# Nuclear transcription factor, X-box binding-like 1 (Nfxl1), Rattus norvegicus

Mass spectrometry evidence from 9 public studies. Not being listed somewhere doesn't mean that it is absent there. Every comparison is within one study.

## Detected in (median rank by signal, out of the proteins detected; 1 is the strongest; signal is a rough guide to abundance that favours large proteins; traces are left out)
NR8383 cells [#1400 of 6000 (1 study)]
R28 cells [#2300 of 4200 (1 study)]
INS-1E cells [#3600 of 10000 (1 study)]
heart primordium [#3300 of 7200 (1 study)]
primitive heart tube [#3900 of 7100 (1 study)]
submandibular gland [#3200 of 4700 (1 study)]
bone marrow mesenchymal stromal cells [#4400 of 7300 (1 study)]
neurointermediate lobe of pituitary [#4600 of 7800 (1 study)]

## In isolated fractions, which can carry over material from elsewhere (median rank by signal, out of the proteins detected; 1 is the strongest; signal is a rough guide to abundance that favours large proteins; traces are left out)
L6 myoblasts, membranes [#1300 of 6200 (1 study)]
INS-1E cells, membranes [#2200 of 9300 (1 study)]

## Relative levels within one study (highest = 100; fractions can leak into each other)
fractions of INS-1E cells: membranes 100, whole 56, nucleus 35, cytoplasm 6

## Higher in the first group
Tbx18 transduction vs GFP transduction — neonatal rat ventricular myocytes in culture — 1.3× (n=5)

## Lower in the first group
3 days of differentiation vs undifferentiated myoblasts — membrane-enriched fraction of rat L6 myoblast cell line differentiated into myotubes — 1.4× (n=3)
7-day myotubes vs undifferentiated myoblasts — membrane-enriched fraction of rat L6 myoblast cell line differentiated into myotubes — 1.8× (n=3)

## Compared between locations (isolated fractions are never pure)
cytoplasm vs total lysate — Rattus norvegicus INS-1E cells — 14× lower (n=3)
nucleus vs total lysate — Rattus norvegicus INS-1E cells — 1.6× lower (n=3)